# XP_017284816.1 hemoglobin subunit alpha-A, Kryptolebias marmoratus

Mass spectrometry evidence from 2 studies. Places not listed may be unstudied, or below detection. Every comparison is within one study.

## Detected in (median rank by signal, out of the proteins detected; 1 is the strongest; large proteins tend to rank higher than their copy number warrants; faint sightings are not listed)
  liver	#66 of 800 (1 study)
  brain	#110 of 810 (1 study)
  gonad	#97 of 370 (1 study)
  forebrain	#210 of 1200 (1 study)